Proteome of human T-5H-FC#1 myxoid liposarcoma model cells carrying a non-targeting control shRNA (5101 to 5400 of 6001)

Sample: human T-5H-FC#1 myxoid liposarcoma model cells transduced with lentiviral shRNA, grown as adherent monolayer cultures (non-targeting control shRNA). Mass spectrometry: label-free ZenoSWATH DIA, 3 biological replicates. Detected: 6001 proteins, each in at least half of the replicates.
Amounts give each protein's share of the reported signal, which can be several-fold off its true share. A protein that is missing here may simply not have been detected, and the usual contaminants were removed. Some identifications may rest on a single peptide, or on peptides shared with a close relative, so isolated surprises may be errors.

Rank	Gene	Amount (ppm)	Seen in
5101	PIK3R1	11	2/3
5102	BCKDK	11	3/3
5103	DHRS1	11	3/3
5104	BAG5	11	3/3
5105	RPL7L1	11	2/3
5106	HUS1	11	3/3
5107	SLU7	11	2/3
5108	CTU2	11	3/3
5109	ZNF318	11	3/3
5110	MGMT	11	2/3
5111	CHTF18	11	3/3
5112	FAM111A	11	3/3
5113	LGALS8	11	3/3
5114	TLK2	11	3/3
5115	EPM2AIP1	11	3/3
5116	ANKRD54	11	3/3
5117	INO80E	11	3/3
5118	AFF4	11	3/3
5119	UCK1	11	2/3
5120	PTCD1	11	3/3
5121	ARIH2	11	3/3
5122	CAPN15	11	3/3
5123	DNAJC15	11	2/3
5124	ZNF217	11	3/3
5125	URB2	11	3/3
5126	KLC4	11	3/3
5127	PHKG2	11	2/3
5128	SLC25A19	11	3/3
5129	ABI3BP	11	3/3
5130	PFN3	11	3/3
5131	CLN6	11	2/3
5132	USP3	11	3/3
5133	TOR4A	11	3/3
5134	MTFP1	11	2/3
5135	GMEB1	11	3/3
5136	CRABP2	11	3/3
5137	CPT1A	11	3/3
5138	CLK3	11	2/3
5139	RRP7A	11	3/3
5140	PLEKHA2	10	3/3
5141	NCK2	10	3/3
5142	PTPRO	10	3/3
5143	AKAP1	10	3/3
5144	METTL26	10	3/3
5145	ZFAND3	10	3/3
5146	MEN1	10	3/3
5147	APBB1	10	3/3
5148	QRSL1	10	3/3
5149	THADA	10	2/3
5150	EML3	10	3/3
5151	PIGK	10	3/3
5152	ORMDL2	10	2/3
5153	IGFBP6	10	3/3
5154	ATG5	10	3/3
5155	CCNA2	10	2/3
5156	ALKBH3	10	3/3
5157	TGFB1	10	3/3
5158	IKBKB	10	3/3
5159	TCF25	10	3/3
5160	RMND1	10	3/3
5161	WDR47	10	3/3
5162	KLF16	10	3/3
5163	SLC30A5	10	3/3
5164	FARS2	10	3/3
5165	TMPPE	10	3/3
5166	TPRG1L	10	2/3
5167	B4GALT5	10	2/3
5168	PEG10	10	3/3
5169	PALS1	10	3/3
5170	SLC4A2	10	3/3
5171	PRMT9	10	3/3
5172	ZNF800	10	2/3
5173	FUCA2	10	3/3
5174	DPH1	10	3/3
5175	CDC37L1	10	2/3
5176	ABCB10	10	3/3
5177	TIMM29	10	3/3
5178	ECT2	10	3/3
5179	GPR107	10	2/3
5180	FZD6	10	3/3
5181	MTA1	10	3/3
5182	UBE2F	10	3/3
5183	SBNO1	10	3/3
5184	TOPBP1	10	3/3
5185	UNG	10	2/3
5186	NAP1L5	10	3/3
5187	PARG	10	3/3
5188	MITD1	10	3/3
5189	NRP1	10	2/3
5190	MRM1	10	3/3
5191	DTNBP1	10	3/3
5192	IRF2BP1	10	3/3
5193	ATF7	10	3/3
5194	TANC2	10	2/3
5195	FLCN	10	2/3
5196	AP3M2	9.9	2/3
5197	DPM3	9.9	3/3
5198	CHD1	9.9	2/3
5199	WWP2	9.9	3/3
5200	KCTD15	9.9	3/3
5201	RAB3D	9.9	2/3
5202	DSTYK	9.9	2/3
5203	AKIRIN2	9.9	2/3
5204	DUSP1	9.9	3/3
5205	LGALSL	9.9	2/3
5206	SLC12A2	9.9	2/3
5207	MED28	9.8	3/3
5208	ADAMTS1	9.8	3/3
5209	CAPN7	9.8	3/3
5210	APBB2	9.8	3/3
5211	RPF2	9.8	3/3
5212	MMP2	9.8	3/3
5213	BAIAP2L1	9.8	3/3
5214	CDCA2	9.8	3/3
5215	ERCC4	9.8	2/3
5216	PGS1	9.8	3/3
5217	TRABD	9.8	3/3
5218	TBC1D2	9.8	2/3
5219	ZBTB7A	9.8	3/3
5220	CERS5	9.8	3/3
5221	CAMK4	9.8	2/3
5222	CFAP36	9.8	3/3
5223	IFT81	9.8	3/3
5224	ACTR8	9.8	3/3
5225	CRLF3	9.8	3/3
5226	EP400	9.8	3/3
5227	ZDHHC5	9.7	3/3
5228	MED25	9.7	3/3
5229	TP53BP2	9.7	3/3
5230	ARID2	9.7	3/3
5231	DHRS11	9.7	3/3
5232	CCDC102A	9.7	3/3
5233	MED8	9.7	3/3
5234	NFKBIA	9.7	3/3
5235	PEX3	9.7	3/3
5236	RFX1	9.6	3/3
5237	ZNHIT6	9.6	3/3
5238	RPAP1	9.6	3/3
5239	JTB	9.6	3/3
5240	ANO6	9.6	2/3
5241	EHHADH	9.6	2/3
5242	CAMK1	9.6	3/3
5243	MT1X	9.6	3/3
5244	UGGT2	9.6	3/3
5245	PTPRF	9.6	2/3
5246	RNF13	9.6	2/3
5247	PPP6R2	9.6	3/3
5248	ACBD5	9.6	2/3
5249	POLR3B	9.6	3/3
5250	CHST14	9.6	3/3
5251	HSCB	9.6	2/3
5252	BCL7C	9.5	2/3
5253	COL2A1	9.5	2/3
5254	ZZZ3	9.5	2/3
5255	PLIN2	9.5	3/3
5256	RPUSD4	9.5	3/3
5257	KIF7	9.5	3/3
5258	LPCAT1	9.5	3/3
5259	ACTR5	9.5	2/3
5260	EHMT1	9.5	3/3
5261	ABL2	9.5	3/3
5262	CDC42BPA	9.5	3/3
5263	CDK16	9.5	3/3
5264	UBP1	9.5	3/3
5265	ASB6	9.5	2/3
5266	UBTD1	9.5	2/3
5267	CCDC71L	9.5	3/3
5268	NR2C2	9.4	3/3
5269	SCARB1	9.4	2/3
5270	PMM1	9.4	3/3
5271	RAB24	9.4	2/3
5272	PTBP3	9.4	2/3
5273	PTCD2	9.4	2/3
5274	PITPNM1	9.4	3/3
5275	PTDSS1	9.4	3/3
5276	FAM120C	9.4	2/3
5277	TTBK1	9.4	2/3
5278	FOXJ3	9.4	3/3
5279	TIMM22	9.3	2/3
5280	MAN1B1	9.3	3/3
5281	IFT74	9.3	3/3
5282	YTHDC2	9.3	3/3
5283	INTS6	9.3	2/3
5284	YJU2	9.2	3/3
5285	NFX1	9.2	2/3
5286	NKIRAS1	9.2	2/3
5287	CYREN	9.2	2/3
5288	TNRC6B	9.2	3/3
5289	TOM1L1	9.2	2/3
5290	KIRREL1	9.2	3/3
5291	MSMO1	9.2	2/3
5292	CDC45	9.2	3/3
5293	NRGN	9.2	3/3
5294	CNOT11	9.2	3/3
5295	SEZ6L2	9.2	3/3
5296	TMEM256	9.1	2/3
5297	SKP2	9.1	3/3
5298	DNAL1	9.1	2/3
5299	GPX1	9.1	3/3
5300	SIRT5	9.1	3/3
5301	SH3D19	9.1	3/3
5302	AGFG2	9.1	3/3
5303	LAMA5	9.1	3/3
5304	TNFRSF10D	9.1	3/3
5305	PAAT	9.1	3/3
5306	RAPGEF6	9.1	3/3
5307	KNTC1	9.1	3/3
5308	PSMG3	9.1	3/3
5309	TCP11L1	9.1	3/3
5310	TKFC	9	3/3
5311	FBN2	9	3/3
5312	CCDC117	9	3/3
5313	CGAS	9	2/3
5314	HDAC6	9	2/3
5315	BAP1	9	3/3
5316	RBM19	9	2/3
5317	BIRC6	8.9	2/3
5318	SLC39A3	8.9	2/3
5319	GTPBP3	8.9	3/3
5320	LIMD2	8.9	2/3
5321	OGFOD3	8.9	3/3
5322	TRAFD1	8.9	3/3
5323	PCIF1	8.8	2/3
5324	GLE1	8.8	2/3
5325	MED27	8.8	2/3
5326	CCNH	8.8	3/3
5327	ZMYM3	8.8	3/3
5328	ENDOG	8.8	3/3
5329	ETNK1	8.8	3/3
5330	ZNF512B	8.8	3/3
5331	NFAT5	8.7	3/3
5332	PAIP2	8.7	2/3
5333	HDAC3	8.7	3/3
5334	DDR2	8.7	2/3
5335	EIF2AK4	8.7	3/3
5336	CHPF2	8.7	3/3
5337	MBOAT2	8.7	2/3
5338	AKAP9	8.7	3/3
5339	BLOC1S4	8.7	2/3
5340	SDHC	8.7	2/3
5341	ZNF687	8.6	3/3
5342	FNBP1L	8.6	3/3
5343	UBR2	8.6	2/3
5344	PIKFYVE	8.6	2/3
5345	UNK	8.6	3/3
5346	RBM4B	8.6	2/3
5347	HLCS	8.6	3/3
5348	CASP2	8.6	2/3
5349	ANKRD28	8.6	3/3
5350	CEP85	8.6	2/3
5351	TFE3	8.6	3/3
5352	STXBP5	8.5	2/3
5353	NOL8	8.5	3/3
5354	PCBP4	8.5	2/3
5355	NME4	8.5	2/3
5356	ACP6	8.5	3/3
5357	PATZ1	8.5	2/3
5358	BMP2K	8.5	3/3
5359	XPC	8.5	3/3
5360	GCA	8.5	3/3
5361	NDUFAF5	8.5	3/3
5362	CNEP1R1	8.5	2/3
5363	CCNB2	8.5	2/3
5364	GSTM2	8.5	3/3
5365	COX11	8.5	2/3
5366	HERC6	8.5	3/3
5367	SLC35A2	8.5	2/3
5368	TGFBRAP1	8.5	3/3
5369	NT5C3B	8.5	2/3
5370	GBP2	8.4	2/3
5371	TRIM16	8.4	2/3
5372	NME6	8.4	2/3
5373	USP32	8.4	3/3
5374	MICU2	8.4	3/3
5375	HIP1R	8.4	2/3
5376	RTL8C	8.4	2/3
5377	TERF2	8.4	3/3
5378	RAB6B	8.4	2/3
5379	AFTPH	8.4	3/3
5380	PEAK1	8.4	2/3
5381	ZMIZ1	8.4	3/3
5382	UIMC1	8.4	3/3
5383	HELZ	8.4	2/3
5384	RDH13	8.3	3/3
5385	JMJD1C	8.3	3/3
5386	TBC1D17	8.3	3/3
5387	VCAN	8.3	2/3
5388	DENND4C	8.2	3/3
5389	C2CD5	8.2	3/3
5390	RNASEH1	8.2	2/3
5391	TLN2	8.2	2/3
5392	DPF3	8.2	3/3
5393	PWWP2A	8.2	2/3
5394	ZFYVE1	8.2	2/3
5395	AMER2	8.2	2/3
5396	GGNBP2	8.2	3/3
5397	HEATR6	8.2	3/3
5398	DSCC1	8.2	3/3
5399	ANKS1A	8.1	2/3
5400	CRYBG1	8.1	2/3